Title: Os12g0567700 – Os12g0567700 protein, Oryza sativa

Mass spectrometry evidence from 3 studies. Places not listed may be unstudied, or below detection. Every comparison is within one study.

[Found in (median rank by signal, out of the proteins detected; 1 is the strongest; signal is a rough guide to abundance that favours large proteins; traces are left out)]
* cultured cells — #66 of 1900 (1 study)
* seed — #140 of 6000 (1 study)

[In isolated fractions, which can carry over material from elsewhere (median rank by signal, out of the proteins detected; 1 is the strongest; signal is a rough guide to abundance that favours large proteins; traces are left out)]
* mature grain, starch granules — #100 of 1200 (1 study)